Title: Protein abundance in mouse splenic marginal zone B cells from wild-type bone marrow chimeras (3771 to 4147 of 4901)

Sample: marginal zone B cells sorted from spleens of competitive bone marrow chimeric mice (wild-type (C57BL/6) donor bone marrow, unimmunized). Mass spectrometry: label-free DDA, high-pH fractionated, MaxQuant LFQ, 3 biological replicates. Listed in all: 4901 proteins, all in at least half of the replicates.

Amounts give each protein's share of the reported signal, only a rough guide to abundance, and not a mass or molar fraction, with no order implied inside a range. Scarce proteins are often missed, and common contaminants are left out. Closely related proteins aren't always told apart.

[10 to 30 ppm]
gene	protein_name
Abcb1a/Abcb1b	ATP-dependent translocase ABCB1
Abt1	Activator of basal transcription 1
Acot8	Acyl-coenzyme A thioesterase 8
Adam17	Disintegrin and metalloproteinase domain-containing protein 17
Adck1	AarF domain-containing protein kinase 1
Adss1	Adenylosuccinate synthetase isozyme 1
Agpat4	1-acyl-sn-glycerol-3-phosphate acyltransferase delta
Aldh3b1	Aldehyde dehydrogenase family 3 member B1
Aldh6a1	Methylmalonate-semialdehyde/malonate-semialdehyde dehydrogenase [acylating], mitochondrial
Aldoc	Fructose-bisphosphate aldolase C
Alg2	Alpha-1,3/1,6-mannosyltransferase ALG2
Alg3	Dol-P-Man:Man(5)GlcNAc(2)-PP-Dol alpha-1,3-mannosyltransferase
Alox5ap	Arachidonate 5-lipoxygenase-activating protein
Amacr	Alpha-methylacyl-CoA racemase
Anapc4	Anaphase-promoting complex subunit 4
Ano6	Anoctamin-6
Arid2	AT-rich interactive domain-containing protein 2
Arid4b	AT-rich interactive domain-containing protein 4B
Arih2	E3 ubiquitin-protein ligase ARIH2
Arl2bp	ADP-ribosylation factor-like protein 2-binding protein
Arl6ip4	ADP-ribosylation factor-like protein 6-interacting protein 4
Atg16l1	Autophagy-related protein 16-1
Atp5pf	ATP synthase peripheral stalk subunit F6, mitochondrial
Atp6v0a2	V-type proton ATPase 116 kDa subunit a 2
Atpaf1	ATP synthase mitochondrial F1 complex assembly factor 1
Avl9	Late secretory pathway protein AVL9 homolog
Banp	Protein BANP
Bcar3	Breast cancer anti-estrogen resistance protein 3 homolog
Bend5	BEN domain-containing protein 5
Bicd2	Protein bicaudal D homolog 2
Birc2	Baculoviral IAP repeat-containing protein 2
Brpf1	Peregrin
Bud13	BUD13 homolog
Ca2	Carbonic anhydrase 2
Cactin	Splicing factor Cactin
Camkmt	Calmodulin-lysine N-methyltransferase
Card19	Caspase recruitment domain-containing protein 19
Casc3	Protein CASC3
Cbx4	E3 SUMO-protein ligase CBX4
Ccdc137	Coiled-coil domain-containing protein 137
Ccs	Copper chaperone for superoxide dismutase
Cdk19	Cyclin-dependent kinase 19
Cdk4	Cyclin-dependent kinase 4
Cdt1	DNA replication factor Cdt1
Ceacam2	Cell adhesion molecule CEACAM2
Celf1	CUGBP Elav-like family member 1
Cenpc	Centromere protein C
Cenpv	Centromere protein V
Cep135	Centrosomal protein of 135 kDa
Cep43	Centrosomal protein 43
Chd1	Chromodomain-helicase-DNA-binding protein 1
Chek2	Serine/threonine-protein kinase Chk2
Churc1	Protein Churchill
Ciao1	Probable cytosolic iron-sulfur protein assembly protein CIAO1
Clasrp	CLK4-associating serine/arginine rich protein
Clec2d	C-type lectin domain family 2 member D
Cmah	Cytidine monophosphate-N-acetylneuraminic acid hydroxylase
Cntrob	Centrobin
Cog4	Conserved oligomeric Golgi complex subunit 4
Cog5	Conserved oligomeric Golgi complex subunit 5
Coil	Coilin
Col6a1	Collagen alpha-1(VI) chain
Coq4	Ubiquinone biosynthesis protein COQ4 homolog, mitochondrial
Coro2a	Coronin-2A
Crat	Carnitine O-acetyltransferase
Crot	Peroxisomal carnitine O-octanoyltransferase
Cryzl2	Quinone oxidoreductase-like protein 2
Csnk1d/Csnk1e	Casein kinase I isoform delta
Csnk1g3/Csnk1g2	Casein kinase I isoform gamma-3
Ctsd	Cathepsin D
Ctu1	Cytoplasmic tRNA 2-thiolation protein 1
Cyb5r4	Cytochrome b5 reductase 4
Cyp20a1	Cytochrome P450 20A1
Cyth4	Cytohesin-4
Dapp1	Dual adapter for phosphotyrosine and 3-phosphotyrosine and 3-phosphoinositide
Dcaf5	DDB1- and CUL4-associated factor 5
Dcakd	Dephospho-CoA kinase domain-containing protein
Dck	Deoxycytidine kinase
Ddx20	Probable ATP-dependent RNA helicase DDX20
Dennd1b	DENN domain-containing protein 1B
Des	Desmin
Dhodh	Dihydroorotate dehydrogenase (quinone), mitochondrial
Dhx35	Probable ATP-dependent RNA helicase DHX35
Dnajc10	DnaJ homolog subfamily C member 10
Dph7	Diphthine methyltransferase
Dpp8	Dipeptidyl peptidase 8
Dxo	Decapping and exoribonuclease protein
Eaf1	ELL-associated factor 1
Ecsit	Evolutionarily conserved signaling intermediate in Toll pathway, mitochondrial
Efr3a	Protein EFR3 homolog A
Ei24	Etoposide-induced protein 2.4
Eif1ad	Probable RNA-binding protein EIF1AD
Eif2ak2	Interferon-induced, double-stranded RNA-activated protein kinase
Elp4	Elongator complex protein 4
Erbin	Erbin
Erlin1	Erlin-1
Ero1b	ERO1-like protein beta
Esco1	N-acetyltransferase ESCO1
Esf1	ESF1 homolog
Exoc4	Exocyst complex component 4
Ezh1	Histone-lysine N-methyltransferase EZH1
Fbxl8	F-box/LRR-repeat protein 8
Fbxo38	F-box only protein 38
Fbxo4	F-box only protein 4
Fbxo6	F-box only protein 6
Fdx1	Adrenodoxin, mitochondrial
Fhl3	Four and a half LIM domains protein 3
Flywch1	FLYWCH-type zinc finger-containing protein 1
Foxred1	FAD-dependent oxidoreductase domain-containing protein 1
Fuca1	Tissue alpha-L-fucosidase
Galm	Galactose mutarotase
Gapvd1	GTPase-activating protein and VPS9 domain-containing protein 1
Gba2	Non-lysosomal glucosylceramidase
Gemin5	Gem-associated protein 5
Ghdc	GH3 domain-containing protein
Gigyf2	GRB10-interacting GYF protein 2
Gle1	mRNA export factor GLE1
Glmn	Glomulin
Glyctk	Glycerate kinase
Gnl1	Guanine nucleotide-binding protein-like 1
Gnl3l	Guanine nucleotide-binding protein-like 3-like protein
Gopc	Golgi-associated PDZ and coiled-coil motif-containing protein
Gpatch1	G patch domain-containing protein 1
Gpatch8	G patch domain-containing protein 8
Grsf1	G-rich sequence factor 1
Gtf2h2	General transcription factor IIH subunit 2
Gtf3c2	General transcription factor 3C polypeptide 2
Haus5	HAUS augmin-like complex subunit 5
Hdac10	Polyamine deacetylase HDAC10
Hdac7	Histone deacetylase 7
Heatr3	HEAT repeat-containing protein 3
Heatr5b	HEAT repeat-containing protein 5B
Hgsnat	Heparan-alpha-glucosaminide N-acetyltransferase
Hspbap1	HSPB1-associated protein 1
Icam2	Intercellular adhesion molecule 2
Ifit1	Antiviral innate immune response effector IFIT1
Ift22	Intraflagellar transport protein 22 homolog
Impdh1	Inosine-5'-monophosphate dehydrogenase 1
Inpp4a	Inositol polyphosphate-4-phosphatase type I A
Ipo13	Importin-13
Isg20	Interferon-stimulated gene 20 kDa protein
Kat5	Histone acetyltransferase KAT5
Khdc4	KH homology domain-containing protein 4
Kifbp	KIF-binding protein
Kmt2d	Histone-lysine N-methyltransferase 2D
Kti12	Protein KTI12 homolog
L2hgdh	L-2-hydroxyglutarate dehydrogenase, mitochondrial
Larp4	La-related protein 4
Lars2	Probable leucine--tRNA ligase, mitochondrial
Lgals3	Galectin-3
Lgals8	Galectin-8
Lmf2	Lipase maturation factor 2
Lrch3	DISP complex protein LRCH3
Lrpap1	Alpha-2-macroglobulin receptor-associated protein
Lrrc57	Leucine-rich repeat-containing protein 57
LRWD1	Leucine-rich repeat and WD repeat-containing protein 1
Ly75	Lymphocyte antigen 75
Lztfl1	Leucine zipper transcription factor-like protein 1
Maea	E3 ubiquitin-protein transferase MAEA
Man2b1	Lysosomal alpha-mannosidase
Mapre2	Microtubule-associated protein RP/EB family member 2
Marchf5	E3 ubiquitin-protein ligase MARCHF5
Mast4	Microtubule-associated serine/threonine-protein kinase 4
Mau2	MAU2 chromatid cohesion factor homolog
Mbd3	Methyl-CpG-binding domain protein 3
Mcm3ap	Germinal-center associated nuclear protein
Mcrs1	Microspherule protein 1
Mdn1	Midasin
Meaf6	Chromatin modification-related protein MEAF6
Med17	Mediator of RNA polymerase II transcription subunit 17
Mfsd10	Major facilitator superfamily domain-containing protein 10
Mindy1	Ubiquitin carboxyl-terminal hydrolase MINDY-1
Mrpl20	Large ribosomal subunit protein bL20m
Mrpl22	Large ribosomal subunit protein uL22m
Mrtfb	Myocardin-related transcription factor B
Msl1	Male-specific lethal 1 homolog
Msto1	Protein misato homolog 1
Mtmr1	Phosphatidylinositol-3-phosphate phosphatase MTMR1
Mvd	Diphosphomevalonate decarboxylase
Mycbp	c-Myc-binding protein
Mycbp2	E3 ubiquitin-protein ligase MYCBP2
Naa20	N-alpha-acetyltransferase 20
Nab1	NGFI-A-binding protein 1
Nacc1	Nucleus accumbens-associated protein 1
Nbn	Nibrin
Ncoa1	Nuclear receptor coactivator 1
Ncoa6	Nuclear receptor coactivator 6
Ndc1	Nucleoporin NDC1
Nlrc4	NLR family CARD domain-containing protein 4
Nlrx1	NLR family member X1
Nmd3	60S ribosomal export protein NMD3
Nob1	RNA-binding protein NOB1
Nom1	Nucleolar MIF4G domain-containing protein 1
Nrde2	Nuclear exosome regulator NRDE2
Nsmaf	Protein FAN
Nsmce1	Non-structural maintenance of chromosomes element 1 homolog
Ntan1	Protein N-terminal asparagine amidohydrolase
Nudt15	Nucleotide triphosphate diphosphatase NUDT15
Nudt18	8-oxo-dGDP phosphatase NUDT18
Oas3	2'-5'-oligoadenylate synthase 3
Orc4	Origin recognition complex subunit 4
Osbpl11	Oxysterol-binding protein-related protein 11
Osbpl5	Oxysterol-binding protein-related protein 5
Otud4	OTU domain-containing protein 4
Otud7b	OTU domain-containing protein 7B
Ovca2	Esterase OVCA2
Oxr1	Oxidation resistance protein 1
P01801	Ig heavy chain V-III region J606
Pals2	Protein PALS2
Pam16	Mitochondrial import inner membrane translocase subunit TIM16
Pank2	Pantothenate kinase 2, mitochondrial
Parg	Poly(ADP-ribose) glycohydrolase
Parp10	Protein mono-ADP-ribosyltransferase PARP10
Pcf11	Pre-mRNA cleavage complex 2 protein Pcf11
Pcyt1a/Pcyt1b	Choline-phosphate cytidylyltransferase A
Pdpr	Pyruvate dehydrogenase phosphatase regulatory subunit, mitochondrial
Pdrg1	p53 and DNA damage-regulated protein 1
Pdzd8	PDZ domain-containing protein 8
Pfkfb4	6-phosphofructo-2-kinase/fructose-2,6-bisphosphatase 4
Phf14	PHD finger protein 14
Pi4kb	Phosphatidylinositol 4-kinase beta
Pias4	E3 SUMO-protein ligase PIAS4
Pik3c2b	Phosphatidylinositol-4-phosphate 3-kinase catalytic subunit type 2 beta
Pinx1	PIN2/TERF1-interacting telomerase inhibitor 1
Pitpnm1	Membrane-associated phosphatidylinositol transfer protein 1
Plcb2	1-phosphatidylinositol 4,5-bisphosphate phosphodiesterase beta-2
Plcg1	1-phosphatidylinositol 4,5-bisphosphate phosphodiesterase gamma-1
Pnpla7	Patatin-like phospholipase domain-containing protein 7
Pola2	DNA polymerase alpha subunit B
Poll	DNA polymerase lambda
Polr1d	DNA-directed RNA polymerases I and III subunit RPAC2
Polr1h	DNA-directed RNA polymerase I subunit RPA12
Polr2m	DNA-directed RNA polymerase II subunit GRINL1A
Polr3a	DNA-directed RNA polymerase
Polr3f	DNA-directed RNA polymerase III subunit RPC6
Pphln1	Periphilin-1
Ppip5k2	Inositol hexakisphosphate and diphosphoinositol-pentakisphosphate kinase 2
Ppm1m	Protein phosphatase 1M
Ppp2r5c	Serine/threonine-protein phosphatase 2A 56 kDa regulatory subunit gamma isoform
Ppp2r5e	Serine/threonine-protein phosphatase 2A 56 kDa regulatory subunit epsilon isoform
Ppp3cc	Serine/threonine-protein phosphatase 2B catalytic subunit gamma isoform
Ppp4r3b	Serine/threonine-protein phosphatase 4 regulatory subunit 3B
Prdm2	PR domain zinc finger protein 2
Prmt9	Protein arginine N-methyltransferase 9
Prune1	Exopolyphosphatase PRUNE1
Psmg3	Proteasome assembly chaperone 3
Pstpip1	Proline-serine-threonine phosphatase-interacting protein 1
Ptgr1	Prostaglandin reductase 1
Ptpn12	Tyrosine-protein phosphatase non-receptor type 12
Pusl1	tRNA pseudouridine synthase-like 1
Pwwp3a	PWWP domain-containing DNA repair factor 3A
Q80X32	UPF0461 protein C5orf24 homolog
Q8K039	Uncharacterized protein KIAA1143 homolog
Qtrt2	Queuine tRNA-ribosyltransferase accessory subunit 2
Rab27a	Ras-related protein Rab-27A
Rab32	Ras-related protein Rab-32
Ranbp9	Ran-binding protein 9
Rapgef6	Rap guanine nucleotide exchange factor (GEF) 6
Rasa2	Ras GTPase-activating protein 2
Rb1	Retinoblastoma-associated protein
Rbl2	Retinoblastoma-like protein 2
Rbm38/Rbm24	RNA-binding protein 38
Rchy1	RING finger and CHY zinc finger domain-containing protein 1
Recql	ATP-dependent DNA helicase Q1
Relb	Transcription factor RelB
Renbp	N-acylglucosamine 2-epimerase
Rfxap	Regulatory factor X-associated protein
Rgs14	Regulator of G-protein signaling 14
Rgs3	Regulator of G-protein signaling 3
Rhbdf2	Inactive rhomboid protein 2
Rmnd1	Required for meiotic nuclear division protein 1 homolog
Rptor	Regulatory-associated protein of mTOR
Rubcnl	Protein associated with UVRAG as autophagy enhancer
Rwdd4	RWD domain-containing protein 4
Samsn1	SAM domain-containing protein SAMSN-1
Sap30l	Histone deacetylase complex subunit SAP30L
Satb1	DNA-binding protein SATB1
Scarb2	Lysosome membrane protein 2
Scfd2	Sec1 family domain-containing protein 2
Scrn3	Secernin-3
Setd3	Actin-histidine N-methyltransferase
Setdb1	Histone-lysine N-methyltransferase SETDB1
Setdb2	Histone-lysine N-methyltransferase SETDB2
Sgf29	SAGA-associated factor 29
Sh2d3c	SH2 domain-containing protein 3C
Shprh	E3 ubiquitin-protein ligase SHPRH
Sirt1	NAD-dependent protein deacetylase sirtuin-1
Sirt5	NAD-dependent protein deacylase sirtuin-5, mitochondrial
Slc12a6	Solute carrier family 12 member 6
Slc25a24	Mitochondrial adenyl nucleotide antiporter SLC25A24
Slc25a53	Solute carrier family 25, member 53
Slc27a4	Long-chain fatty acid transport protein 4
Slc29a3	Equilibrative nucleoside transporter 3
Slc66a3	Solute carrier family 66 member 3
Smg1	Serine/threonine-protein kinase SMG1
Smg8	Nonsense-mediated mRNA decay factor SMG8
Sord	Sorbitol dehydrogenase
Sorl1	Sortilin-related receptor
Spast	Spastin
Spen	Msx2-interacting protein
Sqstm1	Sequestosome-1
Srek1	Splicing regulatory glutamine/lysine-rich protein 1
Ssh2	Protein phosphatase Slingshot homolog 2
Stambp	STAM-binding protein
Stk11ip	Serine/threonine-protein kinase 11-interacting protein
Stxbp3	Syntaxin-binding protein 3
Surf1	Surfeit locus protein 1
Tab1	TGF-beta-activated kinase 1 and MAP3K7-binding protein 1
Tada3	Transcriptional adapter 3
Taf12	Transcription initiation factor TFIID subunit 12
Taf5l	TAF5-like RNA polymerase II p300/CBP-associated factor-associated factor 65 kDa subunit 5L
Taf6l	TAF6-like RNA polymerase II p300/CBP-associated factor-associated factor 65 kDa subunit 6L
Taf7	Transcription initiation factor TFIID subunit 7
Tbc1d17	TBC1 domain family member 17
Tbc1d22a	TBC1 domain family member 22A
Tbc1d9b	TBC1 domain family member 9B
Tbl1x	F-box-like/WD repeat-containing protein TBL1X
Tbp/Tbpl2	TATA-box-binding protein
Tcf25	Ribosome quality control complex subunit TCF25
Tcf3	Transcription factor E2-alpha
Tespa1	Protein TESPA1
Tfrc	Transferrin receptor protein 1
Tgfbi	Transforming growth factor-beta-induced protein ig-h3
Thumpd2	U6 snRNA (guanine-N(2))-methyltransferase THUMPD2
Tia1	Cytotoxic granule associated RNA binding protein TIA1
Tigar	Fructose-2,6-bisphosphatase TIGAR
Tinf2	TERF1-interacting nuclear factor 2
Tkfc	Triokinase/FMN cyclase
Tmem126a	Transmembrane protein 126A
Tmem168	Transmembrane protein 168
Tmem209	Transmembrane protein 209
Tmem87a	Transmembrane protein 87A
Tmub1	Transmembrane and ubiquitin-like domain-containing protein 1
Tnip1	TNFAIP3-interacting protein 1
Trabd	TraB domain-containing protein
Trappc1	Trafficking protein particle complex subunit 1
Trnau1ap	tRNA selenocysteine 1-associated protein 1
Tsen2	tRNA-splicing endonuclease subunit Sen2
Tsen34	tRNA-splicing endonuclease subunit Sen34
Tspan13	Tetraspanin-13
Tspan31	Tetraspanin-31
Ttc5	Tetratricopeptide repeat protein 5
Ttc9c	Tetratricopeptide repeat protein 9C
Tubgcp4	Gamma-tubulin complex component 4
Tut7	Terminal uridylyltransferase 7
Txndc9	Thioredoxin domain-containing protein 9
Ube2o	(E3-independent) E2 ubiquitin-conjugating enzyme UBE2O
Ube3c	Ubiquitin-protein ligase E3C
Ubr7	Putative E3 ubiquitin-protein ligase UBR7
Uhrf2	E3 ubiquitin-protein ligase UHRF2
Unk	RING finger protein unkempt homolog
Uqcc1	Ubiquinol-cytochrome c reductase complex assembly factor 1
Usb1	U6 snRNA phosphodiesterase 1
Usp25	Ubiquitin carboxyl-terminal hydrolase 25
Usp47	Ubiquitin carboxyl-terminal hydrolase 47
Vav2	Guanine nucleotide exchange factor VAV2
Vezf1	Vascular endothelial zinc finger 1
Vps13a	Intermembrane lipid transfer protein VPS13A
Vps13c	Intermembrane lipid transfer protein VPS13C
Vps53	Vacuolar protein sorting-associated protein 53 homolog
Wbp4	WW domain-binding protein 4
Wdfy2	WD repeat and FYVE domain-containing protein 2
Wdr4	tRNA (guanine-N(7)-)-methyltransferase non-catalytic subunit WDR4
Wdr76	WD repeat-containing protein 76
Wdr83	WD repeat domain-containing protein 83
Wwp1	NEDD4-like E3 ubiquitin-protein ligase WWP1
Ybx3	Y-box-binding protein 3
Zbtb11	Zinc finger and BTB domain-containing protein 11
Zfand6	AN1-type zinc finger protein 6
Zfp91	E3 ubiquitin-protein ligase ZFP91
Zfx	Zinc finger X-chromosomal protein
Zmiz2	Zinc finger MIZ domain-containing protein 2
Zmym3	Zinc finger MYM-type protein 3
Zmym4	Zinc finger MYM-type protein 4
Znf318	Zinc finger protein 318
Znfx1	NFX1-type zinc finger-containing protein 1
Zzef1	Zinc finger ZZ-type and EF-hand domain-containing protein 1